# Danio rerio Chromodomain-helicase-DNA-binding protein 4a isoform X2 (chd4a)

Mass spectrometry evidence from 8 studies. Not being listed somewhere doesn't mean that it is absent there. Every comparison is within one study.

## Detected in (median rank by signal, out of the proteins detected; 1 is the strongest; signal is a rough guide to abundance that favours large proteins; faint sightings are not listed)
• PAC2 cells; no. 810 of 6400 (1 study)
• larva; no. 450 of 1300 (1 study)
• endothelial cells; no. 650 of 2000 (1 study)
• embryo; no. 1700 of 3800 (3 studies, 990 to 2700)
• sperm; no. 2100 of 4700 (1 study)
• larval trunk; no. 3400 of 5700 (1 study)

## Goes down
• day 28 (late stationary phase) vs day 4 (early exponential phase), in zebrafish PAC2 embryonic cell line cultured cells: 1.6-fold (n=3)
• day 18 (early stationary phase) vs day 7 (mid-exponential phase), in zebrafish PAC2 embryonic cell line cultured cells: 1.5-fold (n=3)